## Rattus norvegicus Lactb (Serine beta-lactamase-like protein LACTB, mitochondrial)

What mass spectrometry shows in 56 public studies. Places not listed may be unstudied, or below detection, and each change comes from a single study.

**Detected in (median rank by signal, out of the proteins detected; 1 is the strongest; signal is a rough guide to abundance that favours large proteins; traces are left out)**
- kidney tubules; #470 of 5900 (1 study)
- liver; #480 of 3500 (9 studies, middle half 400 to 650)
- glomerulus; #690 of 6200 (1 study)
- liver microtissues; #330 of 880 (1 study)
- primary hepatocytes; #560 of 2200 (1 study)
- kidney; #990 of 6200 (4 studies, 760 to 1500)
- prostate; #1100 of 3900 (1 study)
- R28 cells; #1100 of 4200 (1 study)
- NR8383 cells; #1500 of 6000 (1 study)
- oligodendrocyte precursor cells; #1300 of 3400 (1 study)
- atrial cardiomyocytes; #1600 of 4400 (1 study)
- Sertoli cells; #1600 of 4400 (1 study)
- biotube graft; #1000 of 1600 (1 study)
- spermatocytes; #1800 of 4300 (1 study)
- cardiomyocytes; #1900 of 4700 (2 studies, 1200 to 2600)
- submandibular gland; #2000 of 4700 (1 study)
- heart left ventricle; #1800 of 3400 (3 studies, 1700 to 2300)
- spermatids; #2000 of 4200 (1 study)
- hippocampus; #2400 of 5200 (6 studies, 1600 to 3200)
- primitive heart tube; #2800 of 7100 (1 study)
- heart; #2300 of 4500 (6 studies, 1200 to 2800)
- neurointermediate lobe of pituitary; #2900 of 7400 (2 studies, 1800 to 4000)
- left ventricle; #2500 of 5400 (1 study)
- frontal cortex; #3100 of 6700 (1 study)
- cerebellum molecular layer; #2800 of 5100 (1 study)
- testis; #3000 of 5600 (1 study)
- cerebellar white matter; #2900 of 4900 (1 study)
- left atrium; #3300 of 5600 (1 study)
- spinal cord; #3600 of 6700 (2 studies, 3600 to 3700)
- right ventricle; #3300 of 5300 (1 study)
- bone marrow mesenchymal stromal cells; #3800 of 7300 (1 study)
- trigeminal ganglion; #3300 of 4800 (1 study)
- right atrium; #3700 of 5700 (1 study)
- heart primordium; #4400 of 7200 (1 study)

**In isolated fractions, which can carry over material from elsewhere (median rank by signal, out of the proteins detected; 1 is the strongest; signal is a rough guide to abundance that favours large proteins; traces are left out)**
- liver, microsomes; #300 of 5400 (1 study)
- kidney, mitochondria; #190 of 810 (1 study)
- hippocampus, synaptosomes; #480 of 1800 (1 study)
- right ventricle, mitochondria; #620 of 2500 (1 study)
- L6 myoblasts, membranes; #1100 of 6200 (1 study)

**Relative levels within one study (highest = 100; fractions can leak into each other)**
- kidney 100, testis 31, skeletal muscle 24, lung 16
- fractions of INS-1E cells: membranes 100, whole 12, nucleus 12

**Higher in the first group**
- angiotumoroids of primary rat breast tumor cells co-cultured with adipose-derived microvascular fragments in low-attachment culture vs spheroids of primary rat breast tumor cells grown in low-attachment culture | angiotumoroid (tumor cells plus microvascular fragments) vs tumor cell spheroid | 1.8× (n=4)

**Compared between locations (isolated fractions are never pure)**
- Rattus norvegicus brain | synaptic vesicle fraction vs synaptosome fraction | 4.1× lower (n=3)
- Rattus norvegicus | brain vs liver | quantified only in liver (n=3)
- Rattus norvegicus INS-1E cells | membrane fraction vs total lysate | 6.9× higher (n=3)
- Rattus norvegicus | lung vs kidney | 6.4× lower (n=4)
- Rattus norvegicus | leg muscle vs kidney | 3.5× lower (n=4)
- Rattus norvegicus | testis vs kidney | 3× lower (n=4)
- Rattus norvegicus | testis vs liver | 2.8× lower (n=3)